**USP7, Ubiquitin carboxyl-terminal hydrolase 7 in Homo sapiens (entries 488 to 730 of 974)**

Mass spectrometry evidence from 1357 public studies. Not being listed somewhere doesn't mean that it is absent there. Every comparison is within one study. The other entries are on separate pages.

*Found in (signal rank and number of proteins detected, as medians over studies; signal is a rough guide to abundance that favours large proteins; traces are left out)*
• kidney organoids; #1100 of 3800 (2 studies, 950 to 1200)
• KM12C cells; #1400 of 6800 (1 study)
• HBEC3-KT cells; #1200 of 4600 (1 study)
• white matter; #1300 of 5200 (2 studies, 600 to 1900)
• MEG-01 cells; #1500 of 7300 (2 studies, 1400 to 1600)
• MAST109 cells; #1600 of 8700 (1 study)
• honeycomb cyst airway; #1000 of 3500 (1 study)
• NCI-H23 cells; #1300 of 5400 (2 studies, 1100 to 1500)
• mature monocyte-derived dendritic cells (Homo sapiens with human herpesvirus 1); #1100 of 3800 (1 study)
• colon; #1200 of 4400 (7 studies, 680 to 2200)
• epidermis; #890 of 2600 (1 study)
• SK-N-SH cells; #1000 of 3300 (1 study)
• U251 cells; #1300 of 5400 (3 studies, 1100 to 1900)
• metastatic tumor; #800 of 2100 (1 study)
• HT-29 cells; #1500 of 7100 (6 studies, 380 to 1900)
• ACHN cells; #1000 of 3400 (1 study)
• red blood cells; #510 of 840 (1 study)
• NBL-S cells; #1100 of 3900 (1 study)
• SK-N-SH cells (Homo sapiens with Japanese encephalitis virus); #990 of 3200 (1 study)
• Mast97 cells; #1600 of 8700 (1 study)
• brain endothelial cells; #1600 of 8500 (1 study)
• SCC61 cells; #1000 of 3300 (1 study)
• NCM460 cells; #650 of 1300 (1 study)
• SQ20B cells; #1000 of 3200 (1 study)
• aortic valve; #1100 of 3800 (1 study)
• ES-2 cells; #1200 of 4800 (1 study)
• skeletal muscle; #1100 of 3700 (6 studies, 680 to 2300)
• differentiated neurons; #1000 of 3200 (1 study)
• bone marrow; #1100 of 3800 (2 studies, 1100 to 1200)
• THP-1 cells; #1200 of 4400 (19 studies, middle half 860 to 1500)
• JHOC-5 cells; #1500 of 6900 (2 studies, 1300 to 1700)
• RD cells; #1600 of 7700 (2 studies, 1200 to 2000)
• NCH82 cells; #920 of 2600 (1 study)
• IMR-32 cells; #1000 of 3200 (1 study)
• pelvis bone marrow; #1300 of 5500 (1 study)
• MDA-MB-415 cells; #1200 of 4000 (1 study)
• AML cells; #1400 of 5800 (4 studies, 100 to 1900)
• colon goblet cells; #1500 of 6800 (1 study)
• iPSC-derived cardioids; #1200 of 4600 (1 study)
• KCNR cells; #1700 of 8700 (1 study)
• H226 cells; #1000 of 3100 (1 study)
• H4 neuroglioma cells; #1100 of 3500 (1 study)
• hippocampus; #1200 of 4100 (4 studies, 1100 to 2000)
• pancreas; #1200 of 4500 (5 studies, 1100 to 1600)
• exocrine pancreas; #1400 of 5800 (2 studies, 1300 to 1500)
• dorsolateral prefrontal cortex; #990 of 2800 (1 study)
• bone marrow reticulocytes; #780 of 1700 (1 study)
• skull bone marrow; #1200 of 4300 (1 study)
• Caki-2 cells; #1100 of 3300 (1 study)
• THP-1 cells (Homo sapiens with Mycobacterium marinum); #1000 of 3100 (1 study)
• patient-derived glioblastoma cells; #1200 of 4100 (1 study)
• cartilage chondrocytes; #1100 of 3100 (1 study)
• metastatic pancreatic ductal adenocarcinoma tumor; #1600 of 7000 (1 study)
• synovial fibroblasts; #1500 of 6000 (1 study)
• temporal cortex; #1300 of 4800 (2 studies, 1200 to 1400)
• LX-2 cells; #1600 of 7300 (2 studies, 1300 to 2000)
• monocyte-derived mature dendritic cells; #1200 of 3900 (1 study)
• cancer-associated fibroblasts; #1600 of 6700 (2 studies, 750 to 2400)
• C-33 A cells; #710 of 1400 (1 study)
• bile; #870 of 2000 (2 studies, 490 to 1200)
• dental pulp stem cells; #1300 of 4400 (1 study)
• OCI cells; #1000 of 2900 (1 study)
• carotid atherosclerotic plaque; #1300 of 4400 (1 study)
• pelvis; #1400 of 5400 (1 study)
• MCF10A cells; #1300 of 4500 (10 studies, middle half 1100 to 1700)
• ovary; #1200 of 3600 (2 studies, 1100 to 1200)
• breast; #1300 of 4200 (4 studies, 670 to 2500)
• 143B cells; #1300 of 4500 (1 study)
• MOLM-13 cells; #1400 of 4800 (4 studies, 630 to 2200)
• lung endothelial cells; #1800 of 8500 (1 study)
• cardiac endothelial cells; #1800 of 8400 (1 study)
• astrocytes; #1200 of 4000 (3 studies, 1100 to 1500)
• OVCAR-3 cells; #1800 of 8700 (2 studies, 1500 to 2100)
• low-grade serous ovarian carcinoma cell lines; #1500 of 5500 (1 study)
• neuroepithelial stem cells; #1100 of 3200 (1 study)
• hepatic stellate cells; #1600 of 6400 (1 study)
• Caki-1 cells; #1200 of 3400 (1 study)
• cerebellum; #1200 of 3700 (5 studies, 580 to 2000)
• Huh7 xenograft tumor (Homo sapiens with Mus musculus); #1300 of 4400 (1 study)
• perirhinal cortex; #1400 of 4900 (1 study)
• pancreatic tumor epithelium; #1100 of 3200 (1 study)
• monocyte-derived mature dendritic cells (Homo sapiens with Human alphaherpesvirus 1); #1200 of 3900 (1 study)
• craniopharyngioma; #1200 of 3600 (1 study)
• kidney endothelial cells; #1800 of 8500 (1 study)
• skeletal muscle fibers; #990 of 2400 (3 studies, 480 to 1300)
• BJ fibroblasts; #1000 of 2500 (1 study)
• glioblastoma stem cells; #1100 of 2900 (2 studies)
• liver spheroids; #1500 of 5900 (1 study)
• HPAF-II cells; #1200 of 3800 (2 studies, 1200 to 1300)
• MNT-1 cells; #1500 of 5800 (2 studies, 1100 to 2000)
• 22Rv1 cells; #1400 of 5100 (9 studies, middle half 750 to 1600)
• ileum; #1200 of 3500 (1 study)
• iPSC-derived macrophages; #1500 of 5300 (3 studies, 1400 to 1700)
• iPSC-derived cardiomyocytes; #1400 of 4600 (8 studies, middle half 940 to 1600)
• placental villi; #1200 of 3200 (1 study)
• NCI-H1650 cells; #1200 of 3300 (1 study)
• HFE cells; #830 of 1700 (1 study)
• 3D bone model; #1200 of 3300 (1 study)
• brain organoids (Homo sapiens with Oropouche virus); #1500 of 5200 (1 study)
• blood neutrophils; #1300 of 3800 (9 studies, middle half 1200 to 1300)
• meibomian gland carcinoma cells; #1200 of 3800 (1 study)
• RCC4 cells; #1600 of 6300 (1 study)
• pancreatic tumor stroma; #890 of 1900 (1 study)
• blood platelets; #1200 of 3700 (2 studies, 640 to 1800)
• H292 cells; #840 of 1700 (1 study)
• temporal lobe; #1300 of 3800 (1 study)
• ECRF24 cells; #1200 of 3300 (1 study)
• liver endothelial cells; #1900 of 8400 (1 study)
• adrenal gland; #1600 of 6300 (3 studies, 920 to 1800)
• RPE1 cells; #1300 of 3800 (4 studies, 620 to 2100)
• KGN cells; #1300 of 4100 (3 studies, 950 to 1900)
• bronchial epithelial cells; #1400 of 4600 (2 studies, 1200 to 1600)
• cerebral cortex; #1500 of 5500 (5 studies, 850 to 1700)
• adipose-derived stem cells; #1200 of 3100 (1 study)
• neutrophils; #1200 of 3100 (4 studies, 240 to 1500)
• HD-MB03 cells; #1400 of 4300 (2 studies, 1200 to 1600)
• adrenal medulla; #1000 of 2400 (1 study)
• epidermis of skin equivalent; #1300 of 3700 (1 study)
• CD8+ T cell clones; #1100 of 2800 (1 study)
• EGI-1 cells; #1600 of 5800 (1 study)
• epithelial cells; #1100 of 2900 (1 study)
• nasal epithelium ALI culture; #1400 of 4300 (1 study)
• Capan-2 cells; #1000 of 2400 (3 studies, 960 to 1100)
• placental villi (Homo sapiens with Zika virus); #1200 of 3200 (1 study)
• cortical neurons; #990 of 2200 (1 study)
• alveoli; #800 of 1400 (1 study)
• nasal epithelium ALI culture (Homo sapiens with Severe acute respiratory syndrome coronavirus 2); #1400 of 4300 (1 study)
• colon submucosa/wall; #1200 of 3000 (1 study)
• H1944 cells; #1100 of 2700 (1 study)
• gingival fibroblasts (Homo sapiens with Human alphaherpesvirus 1); #1500 of 5200 (1 study)
• intestinal organoid monolayers (Homo sapiens with microbial community); #1700 of 6300 (1 study)
• hepatocyte-like cells; #1200 of 3300 (1 study)
• KURAMOCHI cells; #1500 of 5100 (1 study)
• brainstem organoids; #1200 of 3000 (1 study)
• frontal lobe; #1200 of 3000 (1 study)
• glioblastoma cells; #1700 of 6400 (5 studies, 220 to 2100)
• iPSC-derived astrocytes; #1800 of 6800 (4 studies, 1000 to 3600)
• blood outgrowth endothelial cells; #2000 of 8300 (1 study)
• epidermal keratinocytes; #1300 of 3400 (2 studies, 1100 to 1400)
• frontal cortex; #1300 of 3700 (5 studies, 660 to 1900)
• intrahepatic cholangiocarcinoma cell lines; #1100 of 2700 (1 study)
• keratinocytes; #1400 of 4100 (6 studies, 770 to 2300)
• H1688 cells; #1000 of 2200 (1 study)
• dermal fibroblasts; #1700 of 5700 (9 studies, middle half 1500 to 2200)
• monocytes; #1200 of 2900 (4 studies, 1000 to 1400)
• Tig120 fibroblasts; #1300 of 3500 (1 study)
• granulosa cells; #1400 of 4000 (4 studies, 870 to 2100)
• iPSC-derived dopaminergic neurons; #2100 of 8800 (1 study)
• PL45 cells; #1100 of 2500 (1 study)
• skin fibroblasts; #1400 of 4100 (9 studies, middle half 1300 to 1800)
• colorectal adenoma; #1600 of 5200 (2 studies, 1500 to 1700)
• internal thoracic artery endothelial cells; #1200 of 3000 (1 study)
• SUIT-2 cells; #1100 of 2300 (2 studies, 980 to 1200)
• KM12L4a cells; #1700 of 5600 (1 study)
• tumor-associated macrophages; #1600 of 4700 (2 studies, 1500 to 1600)
• right atrium; #1600 of 5200 (2 studies, 1600 to 1700)
• SK-MEL-239 cells; #1600 of 4700 (1 study)
• BT40 cells; #1600 of 4600 (1 study)
• 1411H cells; #1000 of 2100 (1 study)
• thyroid gland; #1500 of 4100 (2 studies, 1200 to 1700)
• HepaRG cells; #1100 of 2300 (2 studies, 650 to 1600)
• PEO1 cells; #1800 of 6300 (1 study)
• OMM2.5 cells; #1300 of 3400 (1 study)
• foreskin fibroblasts; #1300 of 3000 (3 studies, 750 to 1500)
• monocyte-derived mature dendritic cells (Homo sapiens with Human alphaherpesvirus 2); #1400 of 3900 (1 study)
• A549-ACE2 cells (Homo sapiens with Severe acute respiratory syndrome-related coronavirus); #1700 of 5700 (1 study)
• pheochromocytoma cells; #1400 of 3600 (1 study)
• oral squamous cell carcinoma; #1600 of 4600 (1 study)
• NIH:OVCAR-3 cells; #1600 of 4900 (1 study)
• monocyte-derived macrophages; #1600 of 5000 (8 studies, middle half 1500 to 1800)
• MDA-MB-435 cells; #1000 of 2000 (1 study)
• aortic smooth muscle cells; #1700 of 5300 (1 study)
• myoblasts; #1200 of 2700 (2 studies, 1000 to 1400)
• fibroblastic foci; #1200 of 2700 (1 study)
• trigeminal ganglion; #1100 of 2300 (1 study)
• KM12SM cells; #1900 of 6700 (1 study)
• vertebra; #1800 of 5700 (1 study)
• HPDE cells; #1200 of 2500 (1 study)
• parietal cortex; #1400 of 3700 (1 study)
• iris; #1200 of 2800 (1 study)
• blastocyst; #1800 of 5800 (1 study)
• ascending colon; #1100 of 2300 (1 study)
• carotid artery; #1100 of 2200 (1 study)
• skull; #1600 of 4200 (2 studies, 1400 to 1700)
• SiHa cells; #910 of 1400 (1 study)
• stem cell-derived islets; #1600 of 4700 (1 study)
• JSQ-3 cells; #1400 of 3300 (1 study)
• mature monocyte-derived dendritic cells; #1500 of 3800 (1 study)
• amygdala; #1000 of 1700 (1 study)
• induced hepatocytes; #1900 of 5900 (1 study)
• skin; #1300 of 2900 (11 studies, middle half 830 to 1600)
• iPSC-derived midbrain progenitor cells; #2000 of 6700 (1 study)
• Hs 766T cells; #1200 of 2400 (2 studies, 1000 to 1400)
• iPSC-derived midbrain dopaminergic neurons; #2000 of 6800 (2 studies, 1700 to 2300)
• H1975 cells; #1300 of 3000 (1 study)
• brain; #1600 of 4500 (4 studies, 1000 to 1800)
• H1299 cells; #2100 of 7300 (3 studies, 2000 to 2200)
• RPTEC/TERT1 cells; #1400 of 3300 (2 studies, 1300 to 1600)
• OVSAHO cells; #1700 of 5000 (1 study)
• HFF cells infected with parasites (Toxoplasma gondii with Homo sapiens); #1600 of 4000 (1 study)
• liver; #1700 of 4700 (20 studies, middle half 1400 to 2400)
• kidney cortex; #1700 of 4600 (2 studies, 1500 to 1900)
• bone marrow mesenchymal stromal cells; #1800 of 4800 (2 studies, 1500 to 2000)
• myoblasts (Homo sapiens with Zika virus); #1400 of 3300 (1 study)
• olfactory bulb; #1400 of 3000 (2 studies, 930 to 1800)
• endometrium; #1600 of 4000 (1 study)
• trophectoderm stem cells; #1400 of 3000 (1 study)
• Purkinje cells; #1500 of 3400 (1 study)
• Patu-T cells; #1300 of 2800 (1 study)
• LGG275 astrocytoma cells; #1900 of 5300 (1 study)
• monocyte-derived dendritic cells; #1200 of 2100 (1 study)
• substantia nigra; #1800 of 5000 (2 studies, 1600 to 2100)
• left atrium; #1900 of 5300 (1 study)
• prostate; #1300 of 2500 (3 studies, 1100 to 1500)
• tonsil; #1500 of 3600 (2 studies, 1400 to 1700)
• cardiac organoids; #1900 of 5200 (2 studies, 1800 to 1900)
• SK-HEP-1 cells; #1600 of 3600 (1 study)
• lung microvascular endothelial cells; #1700 of 4600 (1 study)
• kidney tubules; #1800 of 5000 (1 study)
• skin organoid epidermis; #2200 of 7100 (1 study)
• occipital cortex; #1600 of 3800 (1 study)
• SNU-387 cells; #2100 of 6300 (2 studies, 1700 to 2400)
• coronary artery endothelial cells; #1600 of 3900 (4 studies, 1100 to 1800)
• RMG-1 cells; #1300 of 2500 (1 study)
• macrophages; #1600 of 3600 (2 studies)
• myotubes; #1600 of 3500 (2 studies, 1000 to 2200)
• HK-2 cells; #1800 of 4600 (2 studies, 1500 to 2200)
• HFF-1 cells; #1900 of 4700 (4 studies, 1100 to 2200)
• distal colon; #1100 of 1600 (1 study)
• olfactory mucosa; #1600 of 3300 (1 study)
• HK-2 cells (Homo sapiens with Severe acute respiratory syndrome coronavirus 2); #1800 of 4300 (1 study)
• SK-N-BE(2)-C cells; #1900 of 4700 (1 study)
• olfactory neuroepithelial cells; #1500 of 2900 (1 study)
• urinary bladder; #1900 of 4600 (1 study)
• platelets; #1600 of 3500 (5 studies, 1400 to 2500)
• cholangiocytes; #2400 of 7500 (1 study)
• sonicate fluid; #1500 of 2700 (1 study)
• VL-17A cells; #2200 of 6100 (1 study)
• HCA2 fibroblasts; #1200 of 2000 (1 study)
• HCC1937 cells; #1800 of 4100 (1 study)
• brainstem; #1800 of 4000 (1 study)
• HMEC-1 cells; #1600 of 3300 (1 study)
• left ventricle; #2000 of 5000 (5 studies, 1400 to 2800)